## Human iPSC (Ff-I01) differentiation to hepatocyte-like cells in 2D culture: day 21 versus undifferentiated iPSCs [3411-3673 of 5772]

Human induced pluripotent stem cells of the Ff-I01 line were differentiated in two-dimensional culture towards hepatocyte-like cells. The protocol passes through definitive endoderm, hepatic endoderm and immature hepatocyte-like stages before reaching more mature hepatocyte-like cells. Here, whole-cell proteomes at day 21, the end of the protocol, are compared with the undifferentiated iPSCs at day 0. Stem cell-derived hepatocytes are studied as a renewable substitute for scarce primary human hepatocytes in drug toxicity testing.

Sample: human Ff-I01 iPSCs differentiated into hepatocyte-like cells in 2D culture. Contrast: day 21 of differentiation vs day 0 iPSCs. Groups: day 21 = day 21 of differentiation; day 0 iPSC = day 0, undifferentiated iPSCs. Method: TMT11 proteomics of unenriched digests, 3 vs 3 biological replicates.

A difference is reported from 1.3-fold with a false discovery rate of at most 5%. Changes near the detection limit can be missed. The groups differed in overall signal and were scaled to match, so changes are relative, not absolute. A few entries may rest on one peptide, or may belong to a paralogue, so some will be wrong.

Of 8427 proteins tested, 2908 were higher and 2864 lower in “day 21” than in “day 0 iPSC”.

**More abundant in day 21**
gene	protein name	factor	consistent replicates
RNF19A	E3 ubiquitin-protein ligase RNF19A	2.8-fold	2/2
ERGIC3	Endoplasmic reticulum-Golgi intermediate compartment protein 3	2.8-fold	3/3
NDUFS4	NADH dehydrogenase [ubiquinone] iron-sulfur protein 4, mitochondrial	2.8-fold	3/3
BCAT2	Branched-chain-amino-acid aminotransferase, mitochondrial	2.8-fold	3/3
EMD	Emerin	2.8-fold	3/3
B4GAT1	Beta-1,4-glucuronyltransferase 1	2.8-fold	3/3
PPIF	Peptidyl-prolyl cis-trans isomerase F, mitochondrial	2.8-fold	3/3
GRTP1	Growth hormone-regulated TBC protein 1	2.8-fold	2/2
NEDD4	E3 ubiquitin-protein ligase NEDD4	2.8-fold	3/3
HABP4	Intracellular hyaluronan-binding protein 4	2.8-fold	2/2
FAM107B	Protein FAM107B	2.8-fold	3/3
IDH3B	Isocitrate dehydrogenase [NAD] subunit beta, mitochondrial	2.8-fold	3/3
GNAI1	Guanine nucleotide-binding protein G(i) subunit alpha-1	2.8-fold	3/3
SAMD8	Sphingomyelin synthase-related protein 1	2.8-fold	3/3
NCSTN	Nicastrin	2.8-fold	3/3
ACAD9	Complex I assembly factor ACAD9, mitochondrial	2.8-fold	3/3
MERTK	Receptor protein-tyrosine kinase	2.8-fold	3/3
TIMM10B	Mitochondrial import inner membrane translocase subunit Tim10 B	2.8-fold	3/3
H2AX	Histone H2AX	2.8-fold	3/3
SDC4	Syndecan-4	2.8-fold	3/3
SPTBN1	Spectrin beta chain, non-erythrocytic 1	2.8-fold	3/3
ZBTB7A	Zinc finger and BTB domain-containing protein 7A	2.8-fold	3/3
POC1B-GALNT4	Polypeptide N-acetylgalactosaminyltransferase	2.8-fold	2/2
TRIP11	Thyroid receptor-interacting protein 11	2.8-fold	3/3
SUCLA2	Succinyl-CoA ligase	2.8-fold	3/3
MPPE1	Metallophosphoesterase 1	2.8-fold	2/2
EFNB2	Ephrin-B2	2.8-fold	2/2
SEC63	Translocation protein SEC63 homolog	2.8-fold	3/3
MTARC1	Mitochondrial amidoxime-reducing component 1	2.8-fold	3/3
COG1	Conserved oligomeric Golgi complex subunit 1	2.8-fold	3/3
TIMM22	Mitochondrial import inner membrane translocase subunit Tim22	2.8-fold	3/3
PPDPF	Pancreatic progenitor cell differentiation and proliferation factor	2.8-fold	3/3
BCL2L13	Bcl-2-like protein 13	2.8-fold	3/3
GMPPA	Mannose-1-phosphate guanylyltransferase regulatory subunit alpha	2.8-fold	3/3
CASK	Peripheral plasma membrane protein CASK	2.8-fold	3/3
PIGG	GPI ethanolamine phosphate transferase 2	2.8-fold	3/3
MIA3	Transport and Golgi organization protein 1 homolog	2.8-fold	3/3
PITPNM1	Membrane-associated phosphatidylinositol transfer protein 1	2.8-fold	3/3
GBA2	Non-lysosomal glucosylceramidase	2.8-fold	3/3
TMEM259	Membralin	2.8-fold	3/3
CSGALNACT2	Chondroitin sulfate N-acetylgalactosaminyltransferase 2	2.8-fold	3/3
DPY19L1	Protein C-mannosyl-transferase DPY19L1	2.8-fold	3/3
ABCD4	Lysosomal cobalamin transporter ABCD4	2.8-fold	3/3
GBF1	Golgi-specific brefeldin A-resistance guanine nucleotide exchange factor 1	2.8-fold	3/3
FAM185A	Protein FAM185A	2.7-fold	2/2
CBR4	3-oxoacyl-[acyl-carrier-protein] reductase	2.7-fold	3/3
POTEI	POTE ankyrin domain family member I	2.7-fold	3/3
STARD3	StAR-related lipid transfer protein 3	2.7-fold	3/3
ZNF613	Zinc finger protein 613	2.7-fold	2/2
ZNF525	Zinc finger protein 525	2.7-fold	3/3
PIGQ	Phosphatidylinositol N-acetylglucosaminyltransferase subunit Q	2.7-fold	3/3
PLEKHG3	Pleckstrin homology domain-containing family G member 3	2.7-fold	3/3
RSPRY1	RING finger and SPRY domain-containing protein 1	2.7-fold	3/3
TADA2B	Transcriptional adapter 2-beta	2.7-fold	3/3
C6orf132	Uncharacterized protein C6orf132	2.7-fold	3/3
UBIAD1	UbiA prenyltransferase domain-containing protein 1	2.7-fold	3/3
NMNAT1	Nicotinamide/nicotinic acid mononucleotide adenylyltransferase 1	2.7-fold	3/3
DPM1	Dolichol-phosphate mannosyltransferase subunit 1	2.7-fold	3/3
NDN	Necdin	2.7-fold	3/3
HSP90B1	Endoplasmin	2.7-fold	3/3
SEC24C	Protein transport protein Sec24C	2.7-fold	3/3
JOSD1	Josephin-1	2.7-fold	2/2
EMC6	ER membrane protein complex subunit 6	2.7-fold	3/3
NAA60	N-alpha-acetyltransferase 60	2.7-fold	3/3
RAB22A	Ras-related protein Rab-22A	2.7-fold	3/3
TMX4	Thioredoxin-related transmembrane protein 4	2.7-fold	3/3
ETHE1	Persulfide dioxygenase ETHE1, mitochondrial	2.7-fold	3/3
TIMM8A	Mitochondrial import inner membrane translocase subunit Tim8 A	2.7-fold	3/3
CDK5RAP3	CDK5 regulatory subunit-associated protein 3	2.7-fold	3/3
PLEKHB2	Pleckstrin homology domain-containing family B member 2	2.7-fold	3/3
ANXA5	Annexin A5	2.7-fold	3/3
LRRC8A	Volume-regulated anion channel subunit LRRC8A	2.7-fold	3/3
NOTCH2	Notch homolog 2 N-terminal-like protein	2.7-fold	3/3
BCL2L1	Bcl-2-like protein 1	2.7-fold	3/3
SIL1	Nucleotide exchange factor SIL1	2.7-fold	3/3
WDR13	WD repeat-containing protein 13	2.7-fold	3/3
KDF1	Keratinocyte differentiation factor 1	2.7-fold	3/3
NDUFA9	NADH dehydrogenase [ubiquinone] 1 alpha subcomplex subunit 9, mitochondrial	2.7-fold	3/3
VEZT	Vezatin	2.7-fold	3/3
PISD	Phosphatidylserine decarboxylase proenzyme, mitochondrial	2.7-fold	3/3
AADAT	Kynurenine/alpha-aminoadipate aminotransferase, mitochondrial	2.7-fold	3/3
FAM210B	Protein FAM210B, mitochondrial	2.7-fold	2/2
PRKCZ	Protein kinase C zeta type	2.7-fold	3/3
FLOT2	Flotillin-2	2.7-fold	3/3
RHBDF2	Inactive rhomboid protein 2	2.7-fold	3/3
RAB35	Ras-related protein Rab-35	2.7-fold	3/3
UQCRB	Cytochrome b-c1 complex subunit 7	2.7-fold	3/3
NDUFB4	NADH dehydrogenase [ubiquinone] 1 beta subcomplex subunit 4	2.7-fold	3/3
EFNA5	Ephrin-A5	2.7-fold	3/3
SORBS3	Vinexin	2.7-fold	3/3
GAA	Lysosomal alpha-glucosidase	2.7-fold	3/3
DHRS13	Dehydrogenase/reductase SDR family member 13	2.7-fold	3/3
SH3BGRL2	SH3 domain-binding glutamic acid-rich-like protein 2	2.7-fold	3/3
SGPL1	Sphingosine-1-phosphate lyase 1	2.7-fold	3/3
DIABLO	Diablo IAP-binding mitochondrial protein	2.7-fold	3/3
PHETA1	Sesquipedalian-1	2.7-fold	3/3
FHIP2B	FHF complex subunit HOOK-interacting protein 2B	2.7-fold	3/3
ACSS2	Acetyl-coenzyme A synthetase, cytoplasmic	2.7-fold	3/3
NDUFB1	NADH dehydrogenase [ubiquinone] 1 beta subcomplex subunit 1	2.7-fold	3/3
HADH	Hydroxyacyl-coenzyme A dehydrogenase, mitochondrial	2.6-fold	3/3
NFU1	NFU1 iron-sulfur cluster scaffold homolog, mitochondrial	2.6-fold	3/3
TYK2	Tyrosine-protein kinase	2.6-fold	2/2
RABIF	Guanine nucleotide exchange factor MSS4	2.6-fold	3/3
DCAF6	DDB1- and CUL4-associated factor 6	2.6-fold	2/2
ACTG1	Actin, cytoplasmic 2	2.6-fold	3/3
STAMBPL1	AMSH-like protease	2.6-fold	2/2
ZFPL1	Zinc finger protein-like 1	2.6-fold	3/3
MVB12B	Multivesicular body subunit 12B	2.6-fold	3/3
TOMM5	Mitochondrial import receptor subunit TOM5 homolog	2.6-fold	3/3
CHMP6	Charged multivesicular body protein 6	2.6-fold	3/3
GRAMD1A	Protein Aster-A	2.6-fold	3/3
RAI1	Retinoic acid-induced protein 1	2.6-fold	3/3
CPPED1	Serine/threonine-protein phosphatase CPPED1	2.6-fold	3/3
CDC42SE2	CDC42 small effector protein 2	2.6-fold	2/2
ARHGAP18	Rho GTPase-activating protein 18	2.6-fold	3/3
SYT3	Synaptotagmin-3	2.6-fold	3/3
BSDC1	BSD domain-containing protein 1	2.6-fold	3/3
MARCHF6	E3 ubiquitin-protein ligase MARCHF6	2.6-fold	3/3
ZNF780A	Zinc finger protein 780A	2.6-fold	3/3
SMPD4	Sphingomyelin phosphodiesterase 4	2.6-fold	3/3
LRRC75B	Leucine-rich repeat-containing protein 75B	2.6-fold	2/2
FARP2	FERM, ARHGEF and pleckstrin domain-containing protein 2	2.6-fold	3/3
NUDT9	ADP-ribose pyrophosphatase, mitochondrial	2.6-fold	3/3
IRS1	Insulin receptor substrate 1	2.6-fold	2/2
GOLPH3	Golgi phosphoprotein 3	2.6-fold	3/3
RMDN3	Regulator of microtubule dynamics protein 3	2.6-fold	3/3
FHIP1B	FHF complex subunit HOOK-interacting protein 1B	2.6-fold	3/3
MTFR1	Mitochondrial fission regulator 1	2.6-fold	3/3
RAB6B	Ras-related protein Rab-6B	2.6-fold	3/3
SORCS1	VPS10 domain-containing receptor SorCS1	2.6-fold	2/2
MFSD5	Molybdate-anion transporter	2.6-fold	3/3
PLXNB1	Plexin-B1	2.6-fold	3/3

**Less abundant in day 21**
symbol	protein name	factor	consistent replicates
RBBP9	Serine hydrolase RBBP9	2.2-fold	3/3
NEFM	Neurofilament medium polypeptide	2.2-fold	3/3
DHX15	ATP-dependent RNA helicase DHX15	2.2-fold	3/3
HSPA4L	Heat shock 70 kDa protein 4L	2.2-fold	3/3
EPRS1	Bifunctional glutamate/proline--tRNA ligase	2.2-fold	3/3
RSBN1	Lysine-specific demethylase 9	2.2-fold	3/3
HDAC8	Histone deacetylase 8	2.2-fold	3/3
PDCL	Phosducin-like protein	2.2-fold	3/3
MEX3D	RNA-binding protein MEX3D	2.2-fold	3/3
TRAPPC4	Trafficking protein particle complex subunit 4	2.2-fold	3/3
QKI	KH domain-containing RNA-binding protein QKI	2.2-fold	3/3
NQO2	Ribosyldihydronicotinamide dehydrogenase [quinone]	2.2-fold	3/3
RNF40	E3 ubiquitin-protein ligase BRE1B	2.2-fold	3/3
RBM8A	RNA-binding protein 8A	2.2-fold	3/3
MAPK10	Mitogen-activated protein kinase 10	2.2-fold	3/3
PPIL4	Peptidyl-prolyl cis-trans isomerase-like 4	2.2-fold	3/3
FYN	Tyrosine-protein kinase Fyn	2.2-fold	3/3
MTERF3	Transcription termination factor 3, mitochondrial	2.2-fold	3/3
PRCC	Proline-rich protein PRCC	2.2-fold	3/3
CARMIL1	F-actin-uncapping protein LRRC16A	2.2-fold	3/3
GET3	ATPase GET3	2.2-fold	3/3
XRCC4	DNA repair protein XRCC4	2.2-fold	3/3
GON4L	GON-4-like protein	2.2-fold	3/3
CYFIP2	Cytoplasmic FMR1-interacting protein 2	2.2-fold	3/3
KCTD2	BTB/POZ domain-containing protein KCTD2	2.2-fold	3/3
UBE2Z	Ubiquitin-conjugating enzyme E2 Z	2.2-fold	3/3
ILF2	Interleukin enhancer-binding factor 2	2.2-fold	3/3
METTL18	Histidine protein methyltransferase 1 homolog	2.2-fold	3/3
PDAP1	28 kDa heat- and acid-stable phosphoprotein	2.2-fold	3/3
YEATS2	YEATS domain-containing protein 2	2.2-fold	3/3
C8orf33	UPF0488 protein C8orf33	2.2-fold	3/3
TUBGCP5	Gamma-tubulin complex component 5	2.2-fold	3/3
DHX9	ATP-dependent RNA helicase A	2.2-fold	3/3
CGREF1	Cell growth regulator with EF hand domain protein 1	2.2-fold	3/3
KNTC1	Kinetochore-associated protein 1	2.2-fold	3/3
SRSF6	Serine/arginine-rich splicing factor 6	2.2-fold	3/3
PFDN2	Prefoldin subunit 2	2.2-fold	3/3
ACTR3B	Actin-related protein 3B	2.2-fold	3/3
RXRB	Retinoic acid receptor RXR-beta	2.2-fold	3/3
KPNA6	Importin subunit alpha-7	2.2-fold	3/3
PEA15	Astrocytic phosphoprotein PEA-15	2.2-fold	3/3
RPL15	Large ribosomal subunit protein eL15	2.2-fold	3/3
ARMC6	Armadillo repeat-containing protein 6	2.2-fold	3/3
NOL6	Nucleolar protein 6	2.2-fold	3/3
POLR1C	DNA-directed RNA polymerases I and III subunit RPAC1	2.2-fold	3/3
MTA2	Metastasis-associated protein MTA2	2.2-fold	3/3
PELP1	Proline-, glutamic acid- and leucine-rich protein 1	2.2-fold	3/3
TNRC6B	Trinucleotide repeat-containing gene 6B protein	2.2-fold	3/3
TTF1	Transcription termination factor 1	2.2-fold	3/3
NPAT	Protein NPAT	2.2-fold	3/3
CHD8	Chromodomain-helicase-DNA-binding protein 8	2.2-fold	3/3
PUF60	Poly(U)-binding-splicing factor PUF60	2.2-fold	3/3
KPNA4	Importin subunit alpha-3	2.2-fold	3/3
PLCG2	1-phosphatidylinositol 4,5-bisphosphate phosphodiesterase gamma-2	2.2-fold	3/3
ZC3H4	Zinc finger CCCH domain-containing protein 4	2.2-fold	3/3
ATP5F1EP2	ATP synthase subunit epsilon-like protein, mitochondrial	2.2-fold	3/3
POLR2F	DNA-directed RNA polymerases I, II, and III subunit RPABC2	2.2-fold	3/3
NRD1	Nardilysin	2.2-fold	3/3
SRI	Sorcin	2.2-fold	3/3
TPMT	Thiopurine S-methyltransferase	2.2-fold	3/3
TNPO2	Transportin-2	2.2-fold	3/3
FSTL1	Follistatin-related protein 1	2.2-fold	3/3
TBP	TATA-box-binding protein	2.2-fold	3/3
N4BP1	NEDD4-binding protein 1	2.2-fold	3/3
AIDA	Axin interactor, dorsalization-associated protein	2.2-fold	3/3
UBE2M	NEDD8-conjugating enzyme Ubc12	2.2-fold	3/3
GOT1	Aspartate aminotransferase, cytoplasmic	2.2-fold	3/3
RLF	Zinc finger protein Rlf	2.2-fold	3/3
ATAD2B	ATPase family AAA domain-containing protein 2B	2.2-fold	3/3
MORC3	MORC family CW-type zinc finger protein 3	2.2-fold	3/3
PRKRIP1	PRKR-interacting protein 1	2.2-fold	3/3
FAM98B	Protein FAM98B	2.2-fold	3/3
SMAD4	Mothers against decapentaplegic homolog	2.2-fold	3/3
ERICH1	Glutamate-rich protein 1	2.2-fold	3/3
LSM2	U6 snRNA-associated Sm-like protein LSm2	2.2-fold	3/3
PAGR1	PAXIP1-associated glutamate-rich protein 1	2.2-fold	3/3
DDX46	Probable ATP-dependent RNA helicase DDX46	2.2-fold	3/3
ENY2	Transcription and mRNA export factor ENY2	2.2-fold	3/3
PIN4	Peptidyl-prolyl cis-trans isomerase NIMA-interacting 4	2.2-fold	3/3
UBQLN4	Ubiquilin-4	2.2-fold	3/3
ING1	Inhibitor of growth protein 1	2.2-fold	3/3
RNMT	mRNA cap guanine-N(7) methyltransferase	2.2-fold	3/3
NUP205	Nuclear pore complex protein Nup205	2.2-fold	3/3
UBXN1	UBX domain-containing protein 1	2.2-fold	3/3
PAXIP1	PAX-interacting protein 1	2.2-fold	3/3
SCAI	Protein SCAI	2.2-fold	3/3
RANGAP1	Ran GTPase-activating protein 1	2.2-fold	3/3
SLC25A21	Mitochondrial 2-oxodicarboxylate carrier	2.2-fold	3/3
CGGBP1	CGG triplet repeat-binding protein 1	2.2-fold	3/3
DUSP12	Dual specificity protein phosphatase 12	2.2-fold	3/3
YBX1	Y-box-binding protein 1	2.2-fold	3/3
DCAF7	DDB1- and CUL4-associated factor 7	2.2-fold	3/3
CNOT6	CCR4-NOT transcription complex subunit 6	2.2-fold	3/3
NSFL1C	NSFL1 cofactor p47	2.2-fold	3/3
SETX	Probable helicase senataxin	2.2-fold	3/3
CEP78	Centrosomal protein of 78 kDa	2.2-fold	3/3
CYRIB	CYFIP-related Rac1 interactor B	2.2-fold	3/3
G3BP1	Ras GTPase-activating protein-binding protein 1	2.2-fold	3/3
NRF1	Nuclear respiratory factor 1	2.2-fold	3/3
SMARCAL1	SWI/SNF-related matrix-associated actin-dependent regulator of chromatin subfamily A-like protein 1	2.2-fold	3/3
HDGFL2	Hepatoma-derived growth factor-related protein 2	2.2-fold	3/3
ATAT1	Alpha-tubulin N-acetyltransferase 1	2.2-fold	3/3
POLB	DNA polymerase beta	2.2-fold	3/3
PDCD4	Programmed cell death protein 4	2.2-fold	3/3
H1-10	Histone H1.10	2.2-fold	3/3
PPP2R2A	Serine/threonine-protein phosphatase 2A 55 kDa regulatory subunit B alpha isoform	2.2-fold	3/3
UTP25	U3 small nucleolar RNA-associated protein 25 homolog	2.2-fold	3/3
MYEF2	Myelin expression factor 2	2.2-fold	3/3
NCBP2	Nuclear cap-binding protein subunit 2	2.2-fold	3/3
CLSPN	Claspin	2.2-fold	3/3
FAM175A	BRCA1-A complex subunit Abraxas	2.2-fold	3/3
IPO8	Importin-8	2.2-fold	3/3
ACACA	Acetyl-CoA carboxylase 1	2.2-fold	3/3
ENO1	Alpha-enolase	2.2-fold	3/3
GDI2	Rab GDP dissociation inhibitor beta	2.2-fold	3/3
NIF3L1	NIF3-like protein 1	2.2-fold	3/3
MARS1	Methionine--tRNA ligase, cytoplasmic	2.2-fold	3/3
H0Y980	Uncharacterized protein	2.2-fold	3/3
G6PC3	Glucose-6-phosphatase 3	2.1-fold	3/3
UNG	Uracil-DNA glycosylase	2.1-fold	3/3
SETD5	SET domain-containing protein 5	2.1-fold	3/3
HECW2	E3 ubiquitin-protein ligase HECW2	2.1-fold	3/3
SF3A3	Splicing factor 3A subunit 3	2.1-fold	3/3
TSEN54	tRNA-splicing endonuclease subunit Sen54	2.1-fold	3/3
UBP1	Upstream-binding protein 1	2.1-fold	3/3
FGFR2	Fibroblast growth factor receptor 2	2.1-fold	3/3
PNKP	Bifunctional polynucleotide phosphatase/kinase	2.1-fold	3/3
OTUD4	OTU domain-containing protein 4	2.1-fold	3/3
TAF15	TATA-binding protein-associated factor 2N	2.1-fold	3/3
PLPPR3	Phospholipid phosphatase-related protein type 3	2.1-fold	3/3
DHX36	ATP-dependent RNA helicase DHX36	2.1-fold	3/3